== Cofilin (COF1) in Candida albicans ==

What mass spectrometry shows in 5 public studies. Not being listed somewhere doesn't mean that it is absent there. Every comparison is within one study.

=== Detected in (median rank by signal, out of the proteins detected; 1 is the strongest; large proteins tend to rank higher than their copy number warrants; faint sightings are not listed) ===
  cultured cells [no. 180 of 3600 (3 studies, 120 to 240)]
  bone marrow-derived macrophages (Mus musculus with Candida albicans) [no. 680 of 9300 (1 study)]

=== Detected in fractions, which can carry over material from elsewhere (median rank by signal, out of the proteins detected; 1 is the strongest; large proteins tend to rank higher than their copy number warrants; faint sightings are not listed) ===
  cultured cells, mitochondria [no. 460 of 2000 (1 study)]